== ACOT9 (Acyl-CoA thioesterase 9), Sus scrofa [A0A480V3W7] ==

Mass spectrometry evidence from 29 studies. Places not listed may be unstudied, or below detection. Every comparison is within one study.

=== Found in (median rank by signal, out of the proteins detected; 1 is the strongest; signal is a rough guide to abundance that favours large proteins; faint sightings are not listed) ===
anterior pituitary cells | no. 240 of 6400 (1 study)
left atrium | no. 250 of 5200 (1 study)
right ventricle | no. 250 of 5000 (1 study)
left ventricle | no. 260 of 5000 (1 study)
right atrium | no. 270 of 5200 (1 study)
IPEC-J2 cells | no. 180 of 2000 (1 study)
IPEC-J2 cells (Sus scrofa with Salmonella enterica) | no. 190 of 2100 (1 study)
heart left ventricle | no. 320 of 2400 (2 studies, 300 to 320)
heart | no. 240 of 1400 (1 study)
heart | no. 320 of 2400 (1 study)
oocytes | no. 320 of 1700 (1 study)
pancreatic ductal organoids | no. 920 of 8300 (1 study)
stomach fundus | no. 520 of 2400 (1 study)
longissimus dorsi muscle | no. 1000 of 5100 (1 study)
stomach pylorus | no. 830 of 3000 (1 study)
lung | no. 1000 of 4200 (2 studies, 820 to 1200)
lung | no. 1200 of 4600 (1 study)
caudate nucleus | no. 1300 of 5100 (1 study)
skeletal muscle | no. 1000 of 3000 (1 study)
lung upper lobe | no. 1000 of 2900 (1 study)
endometrium | no. 1400 of 5100 (1 study)
lung lower lobe | no. 1100 of 3200 (1 study)
pituitary gland | no. 1600 of 6400 (1 study)
airway leukocytes | no. 1000 of 2400 (1 study)
cerebral cortex | no. 1500 of 4600 (1 study)
sperm | no. 790 of 1300 (1 study)
peripheral blood mononuclear cells | no. 1200 of 2800 (1 study)
cecum | no. 1400 of 3500 (1 study)
artery | no. 1100 of 2100 (1 study)
granulosa cells | no. 1500 of 3700 (2 studies, 510 to 2500)
kidney | no. 1500 of 3300 (1 study)
vocal fold | no. 1100 of 1600 (1 study)
jejunum | no. 1800 of 3500 (1 study)
breast | no. 1400 of 2200 (1 study)
duodenum | no. 2000 of 3500 (1 study)
proximal colon | no. 2100 of 3500 (1 study)
ileum | no. 2100 of 3300 (1 study)
pancreas | no. 3200 of 6500 (2 studies, 2800 to 3600)
liver | no. 3300 of 5600 (1 study)

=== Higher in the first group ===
liver of 3-day-old wild-type piglets | born to hyperglycemic mothers vs born to normoglycemic mothers | 1.7x (n=9)

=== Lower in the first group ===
longissimus dorsi muscle of large-body Lijiang pigs | 6 months vs 0 months old, large-body Lijiang pigs | 2x (n=3)
longissimus dorsi muscle of small-body Lijiang pigs | 6 months vs 0 months old, small-body Lijiang pigs | 1.9x (n=3)